atpE ATP synthase subunit c in Acinetobacter baumannii

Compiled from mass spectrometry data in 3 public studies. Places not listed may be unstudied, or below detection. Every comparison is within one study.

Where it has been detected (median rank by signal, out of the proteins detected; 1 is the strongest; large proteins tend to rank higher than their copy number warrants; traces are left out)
• cultured cells: rank 360 of 2000 (2 studies, 220 to 510)

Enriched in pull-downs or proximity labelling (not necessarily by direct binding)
• 1x MIC photoaffinity probe with UV vs DMSO control without probe — Acinetobacter baumannii ATCC 17978 cultures, streptavidin pull-downs after photoaffinity labelling — 3x (n=4)
• 1x MIC photoaffinity probe with UV vs the same probe without UV — Acinetobacter baumannii ATCC 17978 cultures, streptavidin pull-downs after photoaffinity labelling — 3x (n=4)